**Col6a1 – Collagen alpha-1(VI) chain in Mus musculus [Q04857] (entries 1 to 173 of 346)**

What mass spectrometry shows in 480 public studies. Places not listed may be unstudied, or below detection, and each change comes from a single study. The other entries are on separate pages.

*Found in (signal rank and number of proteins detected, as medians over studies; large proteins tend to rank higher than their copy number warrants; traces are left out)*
- ear dermis; #10 of 2000 (1 study)
- gonadal white adipose tissue; #8 of 1000 (1 study)
- cornea (Mus musculus with Homo sapiens); #8 of 830 (1 study)
- cornea; #9 of 1000 (2 studies, 8 to 10)
- tendon; #14 of 2300 (3 studies, 11 to 32)
- back skin dermis; #13 of 1900 (1 study)
- nucleus pulposus; #39 of 4300 (1 study)
- aortic root; #30 of 2400 (1 study)
- trachea; #22 of 1300 (1 study)
- small mesenteric artery; #22 of 1100 (1 study)
- aortic arch; #28 of 1700 (3 studies, 13 to 110)
- superior mesenteric artery; #37 of 2400 (1 study)
- forepaw; #46 of 3500 (1 study)
- cecal submucosal edema; #36 of 2100 (1 study)
- carotid artery; #14 of 300 (1 study)
- sciatic nerve; #62 of 5500 (6 studies, 28 to 1600)
- cecum; #56 of 4200 (1 study)
- paw skin; #74 of 6900 (2 studies, 74 to 75)
- skin; #47 of 2600 (4 studies, 37 to 87)
- back skin; #56 of 3600 (1 study)
- kidney glomerulus; #110 of 8800 (1 study)
- glomeruli; #120 of 9700 (1 study)
- flexor digitorum brevis muscle; #54 of 1700 (1 study)
- proximal colon; #110 of 5900 (1 study)
- hepatocellular carcinoma tumor; #55 of 1100 (1 study)
- middle cerebral artery; #55 of 1100 (1 study)
- aorta; #88 of 2800 (6 studies, 12 to 620)
- adipose tissue; #140 of 6500 (1 study)
- intestinal smooth muscle; #55 of 960 (1 study)
- dorsal root ganglion; #160 of 7900 (3 studies, 120 to 2000)
- thoracic aorta; #120 of 4400 (2 studies, 15 to 230)
- humerus; #30 of 240 (1 study)
- mesangial cells; #120 of 3500 (1 study)
- blood myeloid cells; #160 of 6000 (1 study)
- colon (Mus musculus with Citrobacter rodentium); #150 of 4700 (1 study)
- colon; #130 of 3300 (12 studies, middle half 92 to 1000)
- triceps brachii muscle; #100 of 2000 (1 study)
- gonadal white adipocytes; #200 of 7600 (1 study)
- ileum; #91 of 1600 (3 studies, 61 to 120)
- epididymal white adipose tissue; #160 of 4800 (5 studies, 100 to 780)
- periodontal ligament; #55 of 500 (1 study)
- intestinal crypt (Paneth cell-enriched); #78 of 1000 (1 study)
- muscle-tendon junction; #150 of 3400 (1 study)
- stomach; #250 of 7700 (3 studies, 140 to 420)
- right atrium; #210 of 5500 (2 studies, 140 to 290)
- mammary xenograft tumor (Homo sapiens with Mus musculus); #260 of 8100 (1 study)
- ileum (Mus musculus with Schistosoma mansoni); #95 of 1100 (1 study)
- distal colon; #230 of 6000 (1 study)
- muscle; #180 of 3500 (2 studies, 150 to 210)
- extensor digitorum longus muscle; #190 of 3400 (2 studies, 150 to 220)
- ovary; #270 of 6900 (2 studies, 160 to 380)
- skin fibroblasts; #250 of 5400 (1 study)
- diaphragm; #260 of 6100 (1 study)
- gonadal adipose tissue; #280 of 6400 (1 study)
- subcutaneous white adipose tissue; #290 of 6100 (3 studies, 160 to 790)
- jejunum; #260 of 4500 (4 studies, 93 to 440)
- left atrium; #280 of 5300 (2 studies, 150 to 410)
- pancreatic ductal adenocarcinoma xenograft (Homo sapiens with Mus musculus); #210 of 2800 (1 study)
- thymus; #360 of 7900 (2 studies, 340 to 370)
- gastrocnemius muscle; #220 of 2700 (7 studies, 140 to 340)
- soleus muscle; #220 of 2700 (9 studies, middle half 180 to 500)
- skeletal muscle; #240 of 3200 (16 studies, middle half 200 to 520)
- right ventricle; #300 of 4800 (4 studies, 240 to 810)
- left ventricle; #300 of 4700 (6 studies, 240 to 950)
- testis; #310 of 4700 (8 studies, middle half 150 to 420)
- 3T3-L1 adipocytes; #250 of 3000 (1 study)
- visceral adipose tissue; #370 of 6300 (2 studies, 250 to 490)
- heart; #270 of 3400 (35 studies, middle half 230 to 550)
- intestinal villus; #160 of 1000 (1 study)
- NCU10K cells; #300 of 3600 (1 study)
- lymph node fibroblastic reticular cells; #260 of 2800 (1 study)
- prostate; #280 of 3100 (2 studies, 280 to 290)
- subcutaneous adipose tissue; #400 of 6200 (2 studies, 330 to 470)
- tibialis anterior muscle; #220 of 1900 (4 studies, 190 to 260)
- quadriceps muscle; #300 of 3100 (3 studies, 140 to 350)
- cerebral microvessels; #260 of 2300 (1 study)
- sublingual gland; #360 of 3900 (1 study)
- submandibular gland; #380 of 3900 (1 study)
- lacrimal gland; #240 of 1500 (1 study)
- bone marrow stromal cells; #180 of 800 (1 study)
- lung; #480 of 5400 (20 studies, middle half 180 to 760)
- small intestine; #480 of 5200 (3 studies, 130 to 920)
- fibroblasts; #550 of 6400 (2 studies, 210 to 890)
- brown adipose tissue; #460 of 4300 (11 studies, middle half 290 to 780)
- glomerulus; #460 of 4200 (5 studies, 97 to 620)
- amniotic fluid; #170 of 530 (1 study)
- heart left ventricle; #380 of 2500 (8 studies, middle half 290 to 700)
- spleen; #710 of 7500 (9 studies, middle half 200 to 800)
- skeletal muscle fibers; #320 of 1500 (3 studies, 100 to 770)
- heart infarct border zone; #460 of 2900 (1 study)
- large intestine; #770 of 7300 (1 study)
- kidney tubules; #700 of 6100 (2 studies, 590 to 810)
- kidney; #680 of 5800 (20 studies, middle half 470 to 1100)
- NIH-3T3 cells; #660 of 4900 (7 studies, 560 to 2100)
- calvaria; #640 of 4600 (1 study)
- abscess interface (Mus musculus with Staphylococcus aureus); #450 of 2200 (1 study)
- pancreas; #880 of 7000 (3 studies, 840 to 1900)
- intestine; #820 of 6000 (4 studies, 590 to 1900)
- lung tumor; #790 of 5000 (2 studies, 92 to 1500)
- spinal cord; #820 of 5300 (2 studies, 240 to 1400)
- ascites; #440 of 1500 (2 studies, 360 to 520)
- skeletal muscle endothelial cells; #330 of 810 (1 study)
- embryo head; #1000 of 7400 (1 study)
- bronchoalveolar lavage fluid; #550 of 1900 (2 studies, 410 to 690)
- glomerular endothelial cells; #830 of 4000 (1 study)
- calvarial osteoblasts; #920 of 4800 (1 study)
- tenocytes; #1100 of 6200 (1 study)
- kidney cortex; #560 of 1700 (2 studies, 500 to 630)
- heart endothelial cells; #410 of 820 (1 study)
- MPC3 cells; #740 of 2500 (1 study)
- cardiomyocytes; #580 of 1600 (4 studies, 190 to 1600)
- E0771 cells; #1200 of 6000 (1 study)
- blood plasma; #450 of 880 (3 studies, 160 to 460)
- liver; #1100 of 4800 (75 studies, middle half 730 to 1400)
- MEF cells; #1100 of 5100 (1 study)
- cerebrospinal fluid; #700 of 1900 (3 studies, 690 to 990)
- cortical astrocytes; #1300 of 6500 (1 study)
- pericytes; #1200 of 5000 (1 study)
- cochlea; #630 of 1500 (1 study)
- kidney abscess (Mus musculus with Staphylococcus aureus); #760 of 2100 (1 study)
- pancreatic islets; #1400 of 5900 (5 studies, 140 to 5600)
- lung endothelial cells; #540 of 900 (1 study)
- forearm bone; #1500 of 6400 (1 study)
- rectus femoris muscle; #980 of 2700 (1 study)
- embryonic fibroblasts; #1400 of 5300 (24 studies, middle half 930 to 2100)
- neuroblastoma tumor; #1800 of 8200 (2 studies, 770 to 2900)
- lung fibroblasts; #1800 of 7100 (1 study)
- liver-recruited macrophages; #1500 of 4600 (1 study)
- tail tendon; #1100 of 2300 (1 study)
- cardiac outflow tract; #1800 of 6200 (1 study)
- neural progenitor cells; #1100 of 2400 (1 study)
- hepatocytes; #1700 of 4900 (2 studies, 1300 to 2100)
- C2C12 myotubes; #1800 of 5400 (2 studies, 870 to 2600)
- kidney (Mus musculus with Mouse kidney parvovirus); #1100 of 2100 (1 study)
- femur; #1500 of 3700 (2 studies, 230 to 2700)
- synovial fluid; #1100 of 2000 (1 study)
- primary myoblasts; #2000 of 6000 (1 study)
- pancreatic epithelial cells; #1900 of 5400 (1 study)
- pelvis; #2100 of 6100 (1 study)
- alveolar type 2 cells; #1700 of 3700 (1 study)
- splenic red pulp macrophages; #2200 of 6400 (1 study)
- CLU177 cells; #1800 of 4100 (1 study)
- bone marrow; #2400 of 6200 (3 studies, 1100 to 3500)
- granulosa cells; #1800 of 3200 (1 study)
- podocytes; #2300 of 5500 (2 studies, 670 to 4000)
- forebrain; #2800 of 7600 (1 study)
- spermatogonia; #2900 of 7300 (1 study)
- circle of Willis; #2200 of 4000 (1 study)
- sperm; #2300 of 4200 (1 study)
- C2C12 cells; #3100 of 7200 (1 study)
- ML-1 cells; #3100 of 7000 (1 study)
- cultured microglia; #3200 of 7000 (1 study)
- bone marrow-derived macrophages; #3400 of 8000 (2 studies, 3200 to 3600)
- GT1-7 cells; #2300 of 3700 (1 study)
- Pfa1 cells; #2600 of 4100 (1 study)
- cortico-hippocampal neurons; #2600 of 3800 (1 study)
- immortalized macrophages; #3100 of 4900 (1 study)
- cerebellum; #3500 of 6300 (2 studies, 3400 to 3700)
- olfactory bulb; #3100 of 4800 (2 studies, 1900 to 4300)
- brain; #3500 of 6000 (13 studies, middle half 2700 to 4200)
- hippocampal graft (Homo sapiens with Mus musculus); #4100 of 7600 (1 study)
- cortical GFP-negative cells; #3200 of 4700 (1 study)
- spermatocytes; #4000 of 7000 (1 study)
- primary neurons; #4700 of 9200 (1 study)
- cerebral cortex; #4000 of 6600 (3 studies, 3300 to 5000)
- NSC-34 cells; #4100 of 6300 (1 study)
- hippocampus; #4500 of 7300 (3 studies, 3200 to 5300)
- N9 microglia; #4200 of 6300 (1 study)
- spinal cord macrophages; #4900 of 8400 (1 study)
- prefrontal cortex; #4300 of 6300 (2 studies, 4200 to 4500)
- round spermatids; #4600 of 7000 (1 study)
- striatum; #6000 of 8800 (1 study)

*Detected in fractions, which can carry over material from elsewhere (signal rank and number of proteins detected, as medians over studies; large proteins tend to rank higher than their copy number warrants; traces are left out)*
- MC3T3-E1 cells, matrix vesicles; #3 of 1600 (1 study)